# A1BG – Alpha-1B-glycoprotein in Oryctolagus cuniculus

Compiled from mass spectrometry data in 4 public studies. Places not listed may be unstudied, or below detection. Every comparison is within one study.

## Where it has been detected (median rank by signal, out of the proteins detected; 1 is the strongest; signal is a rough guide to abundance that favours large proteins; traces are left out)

seminal plasma  #66 of 390 (1 study)
heart left ventricle  #890 of 4300 (1 study)
liver  #550 of 800 (1 study)

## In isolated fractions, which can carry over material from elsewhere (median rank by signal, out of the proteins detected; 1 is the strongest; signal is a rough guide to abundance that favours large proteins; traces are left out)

blood serum, depleted of abundant proteins (Oryctolagus cuniculus with Schistosoma japonicum)  #12 of 280 (1 study)
blood serum, depleted of abundant proteins  #14 of 310 (1 study)

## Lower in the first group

6 weeks after Schistosoma japonicum infection vs before infection, in serum of New Zealand rabbits depleted of albumin and IgG: 2.2x (n=3, technical repeats)